**Amuc_0552 – indole-3-glycerol-phosphate synthase in Akkermansia muciniphila**

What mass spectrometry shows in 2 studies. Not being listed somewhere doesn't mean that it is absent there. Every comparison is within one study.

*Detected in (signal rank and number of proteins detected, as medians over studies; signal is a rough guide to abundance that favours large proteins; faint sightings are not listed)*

  cultured cells — rank 940 of 1500 (1 study)

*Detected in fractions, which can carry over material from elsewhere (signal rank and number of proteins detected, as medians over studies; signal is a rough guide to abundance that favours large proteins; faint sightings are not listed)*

  cultured cells, extracellular vesicles — rank 130 of 1200 (1 study)

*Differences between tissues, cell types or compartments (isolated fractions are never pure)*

  extracellular vesicles vs EV-free supernatant — secreted fractions of Akkermansia muciniphila culture medium — 4.2× higher (n=3)